Pseudomonas aeruginosa ubiX (Flavin prenyltransferase UbiX)

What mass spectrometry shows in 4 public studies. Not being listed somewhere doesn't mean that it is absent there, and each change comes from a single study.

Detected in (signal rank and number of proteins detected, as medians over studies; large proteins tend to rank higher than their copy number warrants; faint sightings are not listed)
• pellicle biofilm: #520 of 1800 (1 study)
• cultured cells: #2000 of 4100 (3 studies, 880 to 2100)

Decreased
• 10 µM D3 vs DMSO, in Pseudomonas aeruginosa PAO1 cells: 1.7x (n=4)